== Mus musculus Lrrc8c, Volume-regulated anion channel subunit LRRC8C [Q8R502] ==

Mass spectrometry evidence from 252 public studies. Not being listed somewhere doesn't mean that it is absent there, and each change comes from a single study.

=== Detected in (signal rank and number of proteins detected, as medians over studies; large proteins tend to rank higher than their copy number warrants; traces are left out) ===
• cytotoxic T cells [#840 of 6600 (5 studies, 780 to 910)]
• cortical GFP-negative cells [#600 of 3200 (1 study)]
• liver endothelial cells [#710 of 4100 (1 study)]
• pericytes [#790 of 5000 (1 study)]
• liver sinusoidal endothelial cells [#920 of 6500 (1 study)]
• bone marrow-derived dendritic cells [#730 of 3200 (1 study)]
• KP-1 cells [#790 of 3600 (1 study)]
• T-cell blasts [#860 of 4100 (1 study)]
• natural killer cells [#930 of 4600 (2 studies, 710 to 1200)]
• glomeruli [#1400 of 9700 (1 study)]
• naive CD4+ T cells [#930 of 4200 (2 studies, 770 to 1100)]
• glomerular endothelial cells [#1000 of 4000 (1 study)]
• cerebral microvessels [#800 of 2300 (1 study)]
• Th2 cells [#1400 of 7200 (2 studies, 1400 to 1500)]
• kidney glomerulus [#1800 of 8800 (1 study)]
• cecal submucosal edema [#870 of 2100 (1 study)]
• NCU10K cells [#1300 of 3600 (1 study)]
• KPK cells [#1300 of 3700 (1 study)]
• lung fibroblasts [#1900 of 7100 (1 study)]
• mesangial cells [#1300 of 3500 (1 study)]
• γδT17 cells [#1800 of 6100 (1 study)]
• activated splenocytes [#1600 of 5000 (1 study)]
• T cells [#1800 of 6100 (3 studies, 1700 to 2800)]
• podocytes [#2000 of 7400 (1 study)]
• lung adenocarcinoma cells [#1800 of 5500 (1 study)]
• cardiac endothelial cells [#1100 of 2100 (1 study)]
• Th17 cells [#2000 of 6000 (1 study)]
• forebrain [#2300 of 7600 (1 study)]
• CD8+ T cells [#2100 of 6600 (13 studies, middle half 2000 to 2700)]
• CLU177 cells [#1700 of 4100 (1 study)]
• GT1-7 cells [#1800 of 4200 (1 study)]
• small cell lung cancer cells [#2100 of 5700 (1 study)]
• CD4+ T cells [#2400 of 7100 (6 studies, 1600 to 3700)]
• brain endothelial cells [#1900 of 4300 (5 studies, 1500 to 2200)]
• activated CD4+ T cells [#2000 of 4600 (2 studies, 1800 to 2200)]
• lung [#2400 of 6300 (13 studies, middle half 2300 to 3100)]
• hepatoma cells [#2800 of 8600 (1 study)]
• activated T cells [#1500 of 2300 (1 study)]
• induced regulatory T cells [#1900 of 3800 (1 study)]
• glomerulus [#2200 of 5100 (4 studies, 1100 to 3300)]
• MutuDC cells [#2500 of 6400 (1 study)]
• embryonic fibroblasts [#2600 of 6600 (16 studies, middle half 1400 to 3000)]
• tenocytes [#2500 of 6200 (1 study)]
• naive CD8+ T cells [#2300 of 4700 (2 studies, 2000 to 2500)]
• NIH-3T3 cells [#2700 of 6200 (4 studies, 810 to 3400)]
• B cells [#2800 of 6800 (2 studies, 2100 to 3600)]
• spinal cord macrophages [#3100 of 8400 (1 study)]
• granulosa cells [#2000 of 3200 (1 study)]
• cortical astrocytes [#2900 of 6500 (1 study)]
• cerebral cortex [#3000 of 7000 (5 studies, 2800 to 3900)]
• diaphragm [#2800 of 6100 (1 study)]
• spleen [#3300 of 8100 (7 studies, 2700 to 3700)]
• peritoneal mast cells [#2500 of 4700 (1 study)]
• aorta [#2600 of 4800 (1 study)]
• blood basophils [#2300 of 3700 (1 study)]
• MH22a cells [#3000 of 6300 (1 study)]
• lymph node T cells [#3100 of 7000 (1 study)]
• cardiac outflow tract [#3000 of 6200 (1 study)]
• cortical neurons [#3100 of 6900 (1 study)]
• dentate gyrus [#2600 of 4700 (1 study)]
• thalamus [#3700 of 8800 (1 study)]
• striatum [#3500 of 7800 (3 studies, 3200 to 3800)]
• B16-F10 cells [#3500 of 7400 (1 study)]
• peritoneal exudate cells [#2800 of 4700 (1 study)]
• thymus [#3600 of 7900 (2 studies, 3500 to 3700)]
• hippocampus [#3200 of 6000 (13 studies, middle half 2900 to 3500)]
• heart [#3100 of 5900 (5 studies, 2300 to 4300)]
• heart left ventricle [#2900 of 5100 (2 studies, 2800 to 3100)]
• small intestine [#3200 of 6000 (2 studies, 2900 to 3500)]
• bone marrow-derived macrophages [#3300 of 6200 (6 studies, 2300 to 3800)]
• cardiomyocytes [#3200 of 5800 (2 studies, 2200 to 4100)]
• liver-recruited macrophages [#2900 of 4600 (1 study)]
• left ventricle [#3000 of 5000 (2 studies, 2800 to 3300)]
• spleen B cells [#3300 of 5900 (2 studies, 3200 to 3400)]
• preCFU-E bone marrow progenitors [#2900 of 4400 (1 study)]
• mIMCD3 cells [#3200 of 5400 (1 study)]
• bEnd.3 cells [#3200 of 5300 (2 studies, 2900 to 3400)]
• splenic red pulp macrophages [#3500 of 6400 (1 study)]
• bone marrow pro/pre-B cells [#2800 of 4200 (1 study)]
• lung tumor [#2900 of 4400 (1 study)]
• activated B cells [#3900 of 7800 (2 studies, 3500 to 4300)]
• pancreatic cancer cells [#3700 of 7100 (1 study)]
• kidney [#4000 of 8200 (2 studies, 2900 to 5200)]
• Ba/F3 cells [#3100 of 4900 (1 study)]
• hematopoietic progenitor cells [#3600 of 6600 (1 study)]
• kidney medullary cells [#2900 of 4200 (1 study)]
• brain [#3700 of 6600 (21 studies, middle half 2800 to 4200)]
• LM3 cells [#3500 of 5800 (1 study)]
• subcutaneous adipose tissue [#4400 of 8700 (1 study)]
• dorsal root ganglion [#4200 of 7900 (3 studies, 1600 to 4400)]
• brown adipose tissue [#3500 of 5300 (3 studies, 2500 to 3700)]
• sciatic nerve [#4100 of 7000 (3 studies, 3500 to 4400)]
• MEF cells [#3500 of 5100 (1 study)]
• bone marrow [#4300 of 7600 (2 studies, 3500 to 5100)]
• blood progenitor cells [#4500 of 8300 (1 study)]
• BMA3.1A7 cells [#3700 of 5500 (1 study)]
• gonadal adipose tissue [#4000 of 6400 (1 study)]
• visceral adipose tissue [#4600 of 8700 (1 study)]
• J774A.1 cells [#3900 of 5900 (1 study)]
• Neuro-2a cells [#4300 of 7200 (2 studies, 4300 to 4400)]
• hippocampal neurons [#4400 of 7300 (2 studies, 3500 to 5200)]
• NSC-34 cells [#4100 of 6300 (1 study)]
• blood myeloid cells [#4000 of 6000 (1 study)]
• cerebellum [#4300 of 6900 (3 studies, 3200 to 4600)]
• RAW264.7 cells [#4000 of 6200 (1 study)]
• hypothalamus [#4200 of 6700 (2 studies, 4200 to 4300)]
• retina [#4400 of 7300 (1 study)]
• fibroblasts [#4700 of 7900 (1 study)]
• colon [#4900 of 8800 (3 studies, 4200 to 5700)]
• prefrontal cortex [#4200 of 6300 (2 studies, 4000 to 4500)]
• ML-1 cells [#4500 of 7000 (1 study)]
• spinal cord [#4500 of 6900 (1 study)]
• stomach [#4700 of 7400 (2 studies, 4300 to 5000)]
• bone marrow inflammatory monocytes [#4500 of 6700 (1 study)]
• ovary [#4900 of 7900 (1 study)]
• large intestine [#4700 of 7300 (1 study)]
• thoracic aorta [#4900 of 7900 (1 study)]
• liver [#4800 of 7500 (6 studies, 3300 to 5400)]
• embryo head [#4800 of 7400 (1 study)]
• adipose tissue [#4500 of 6500 (1 study)]
• Hepa 1-6 cells [#5100 of 7800 (1 study)]
• subcutaneous white adipose tissue [#4900 of 7100 (2 studies, 4200 to 5600)]
• mammary xenograft tumor (Homo sapiens with Mus musculus) [#5600 of 8100 (1 study)]
• primary neurons [#6000 of 9200 (1 study)]
• testis [#6000 of 8600 (3 studies, 5800 to 6100)]

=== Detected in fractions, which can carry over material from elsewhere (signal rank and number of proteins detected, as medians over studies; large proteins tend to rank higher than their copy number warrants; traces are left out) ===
• M1 myeloid leukemia cells, cell surface [#230 of 990 (1 study)]
• induced regulatory T cells, cell surface [#420 of 2400 (1 study)]
• T-cell blasts, T-cell immunological synaptosomes [#690 of 3300 (1 study)]
• GT1-7 cells, light organelle pellet [#800 of 3500 (1 study)]
• GT1-7 cells, mitochondria [#950 of 3400 (1 study)]
• T-cell blasts, exosomes [#930 of 3100 (1 study)]
• dermal microvascular endothelial cells, extracellular vesicles [#960 of 3300 (1 study)]
• bone marrow, membranes [#1800 of 8900 (1 study)]

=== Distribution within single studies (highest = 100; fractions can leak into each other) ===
• brain 100, kidney 55, liver 53
• lung 100, spleen 70, brain 65, bone marrow 52, down to kidney 23
• septum 100, frontal cortex 86, hippocampus 76, striatum 73, down to cerebellum 35
• fractions of 4T1 cells: motile vesicles 100, blebbisomes 93, 2800 g pellet 87, large extracellular vesicles 44, down to small extracellular vesicles 12

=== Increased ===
• B cells purified from lymph nodes of adult C57BL/6 mice | anti-CD40 + IL-4 (40 h) vs naive | 1.6× (n=3)
• B cells purified from lymph nodes of adult C57BL/6 mice | anti-IgM + anti-CD40 + IL-4 (40 h) vs naive | 1.7× (n=3)
• bone marrow-derived macrophages differentiated in vitro with M-CSF from C57BL/6J mice | LPS (10 ng/ml, 24 h) vs untreated | 2× (n=4)
• sorted CD45-intermediate B220-intermediate IgM-negative pro- and pre-B cell precursors from bone marrow of mice | leukemia with heterozygous mutant IL7R vs control pro/pre-B cells | 2.2× (n=3)
• sorted CD45-intermediate B220-intermediate IgM-negative pro- and pre-B cell precursors from bone marrow of mice | leukemia with homozygous mutant IL7R vs control pro/pre-B cells | 1.8× (n=3)
• interscapular brown adipose tissue of mice | high-fat diet vs normal chow diet | 1.5× (n=4)
• mouse EPP2 pancreatic cancer cells with doxycycline-induced Cas9 | Elp3 knockout vs control, both with 50 nM rapamycin | 1.5× (n=5)
• immortalized adult-derived mouse microglial (IMG) cells | LPS (24 h) vs untreated, in wild type cells | 1.8× (n=3)
• leukemia stem cell-enriched GFP+Kit+ bone marrow cells from mice transplanted with LSK cells transduced with an oncogene | AML1-ETO-driven vs MLL-AF9-driven leukemia | quantified only in AML1-ETO (n=4)
• liver of adult male CD2F1 mice | C26 tumour-bearing cachexia vs PBS control, both vehicle-treated | quantified only in cachexia vehicle (n=4)
• lung tissue of mice | bleomycin-induced fibrosis at day 28 vs healthy day 0 | 1.7× (n=4)
• lung tissue of mice | bleomycin vs saline, in Vcan heterozygous mice | 1.9× (n=3)
• mouse macrophages in culture | Neisseria OMVs (50 µg/mL, 24 h) vs PBS | 1.5× (n=3)
• macrophages differentiated in culture from mouse Hoxb8 progenitors with M-CSF | LPS (100 ng/ml, 24 h) vs untrained | 2.1× (n=4)
• macrophages differentiated in culture from mouse Hoxb8 progenitors with M-CSF | poly(I:C) (10 µg/ml, 24 h) vs untrained | 2.4× (n=4)
• mouse MBEC4 brain microvascular endothelial cells | low arginine vs normal arginine medium, both with GCN2iB | 1.5× (n=3)
• pancreatic islets of female mice | beta-cell Vps41 knockout vs floxed control | 3.1× (n=3)
• splenic B cells from adult C57BL/6J mice | fluvastatin pre-treatment vs none, both LPS + IL-4 in normal medium | 2.5× (n=4)
• splenic B cells from adult C57BL/6J mice | fluvastatin pre-treatment vs none, both LPS + IL-4 in cholesterol-free medium | 2.1× (n=4)

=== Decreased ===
• primary B cells from mouse lymph nodes | MYCi361 vs untreated, both activated | 1.8× (n=3)
• bone marrow-derived macrophages differentiated in vitro with M-CSF from C57BL/6J mice | LPS plus dexamethasone vs LPS alone (24 h) | 1.7× (n=4)
• C2C12 mouse myoblast cells | Zbed6 knockout vs wild type | 1.8×
• CD8+ T cells from wild-type mice | CD3/CD28 stimulation for 48 h vs not stimulated, Foxk1 knockout | 1.9× (n=4)
• mouse embryonic fibroblasts and early iPSC colonies during reprogramming with Yamanaka factors | day 3 vs day 0 of reprogramming, wild-type | 1.8× (n=3)
• mouse embryonic fibroblasts and early iPSC colonies during reprogramming with Yamanaka factors | day 3 vs day 0 of reprogramming, CYLD-deficient | 1.7× (n=3)
• inguinal white adipose tissue of adult male C57BL/6J mice | high-fat diet-induced obesity vs chow-fed control | 2× (n=5)
• livers of adult female mice after 24 h fasting | hepatocyte Tsc1 knockout with RagA GTP vs wild type | 1.4× (n=4)
• allograft tumors of mouse melanoma cells grown in C57BL/6 mice | Ndufs4 knockout vs non-targeting control | 1.7× (n=4)
• mouse prostate cancer MPC3 cells | RNF185 shRNA knockdown vs empty pLKO vector control | quantified only in pLKO control (n=3)
• right ventricle of mice | Pkp2 conditional knockout vs control | 2.9× (n=5)

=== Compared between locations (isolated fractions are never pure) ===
• extracellular vesicles from mouse 4T1 breast cancer cells | MoVes vs small EVs | 8.8× higher (n=3)
• extracellular vesicles from mouse 4T1 breast cancer cells | MoVes vs large EVs | 1.9× higher (n=3)
• Mus musculus | isolated brain endothelial cells vs full brain tissue | 3.6× higher (n=4)
• Mus musculus | cerebellum vs frontal cortex | 2.5× lower (n=8)
• Mus musculus | GFP-positive interneurons vs GFP-negative cells, both from sham mice | 9.9× lower (n=6)
• Mus musculus | dorsal spinal cord vs dorsal root ganglia | 1.6× lower (n=6)
• Mus musculus | kidney vs brain | 4.3× higher (n=2)
• Mus musculus | kidney vs brain | 1.9× lower (n=2)
• Mus musculus | liver vs brain | 1.9× lower (n=2)
• Mus musculus nuclear extract | lung vs liver, ZT7 | 3× higher (n=3)
• Mus musculus | pDC vs cDC2 | 2.5× lower (n=4)
• Mus musculus | podocytes vs endothelial cells | 4.1× lower (n=5)
• Mus musculus T-cell blasts | TIS vs parental cell lysate | 1.7× higher (n=3)
• Mus musculus T-cell blasts | exosomes vs parental cell lysate | 1.6× higher (n=3)

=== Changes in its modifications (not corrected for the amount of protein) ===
• S212 phosphorylation (UID107669): mouse IB10 embryonic stem cells | 1 Gy X-rays vs unirradiated, 0.5 h after irradiation | 1.6× lower (n=6)
• S212 phosphorylation (UID107669): mouse IB10 embryonic stem cells | 1 Gy X-rays vs unirradiated, 4 h after irradiation | 1.6× lower (n=6)
• S212 phosphorylation (Q8R502): mouse NIH3T3 cell clones stably expressing human Erk1 | BVD-523 vs no inhibitor, Erk1 R84S, day 3 | 1.9× lower (n=3)
• S212 phosphorylation (Q8R502): mouse NMuMG mammary epithelial cells stably expressing the indicated construct | Fgfr2 lacking exon 18 overexpression vs GFP | 1.8× higher (n=4)
• S215 phosphorylation (Q8R502): cortex of 4-6 week-old mice | TrkC D240A;D242A knock-in vs wild type | 1.4× lower (n=4)
• S215 phosphorylation (UID107670): mouse IB10 embryonic stem cells | 1 Gy X-rays vs unirradiated, 0.5 h after irradiation | 1.6× lower (n=6)
• S215 phosphorylation (UID107670): mouse IB10 embryonic stem cells | 1 Gy X-rays vs unirradiated, 4 h after irradiation | 1.6× lower (n=6)
• S215 phosphorylation (Q8R502): mouse NIH3T3 cell clones stably expressing human Erk1 | BVD-523 vs no inhibitor, Erk1 R84S, day 3 | 1.8× lower (n=3)
• S215 phosphorylation (Q8R502): mouse NMuMG mammary epithelial cells stably expressing the indicated construct | Fgfr2 lacking exon 18 overexpression vs GFP | 1.8× higher (n=4)
• T198 phosphorylation (Q8R502): mouse NIH3T3 cell clones stably expressing human Erk1 | day 3 vs day 1 after plating, wild-type Erk1 | 2× lower (n=3)
• T198 phosphorylation (Q8R502): mouse NIH3T3 cell clones stably expressing human Erk1 | day 3 vs day 1 after plating, Erk1 R84H | 8.9× lower (n=3)
• T198 phosphorylation (Q8R502): mouse NIH3T3 cell clones stably expressing human Erk1 | BVD-523 vs no inhibitor, Erk1 R84S, day 3 | 4.3× lower (n=3)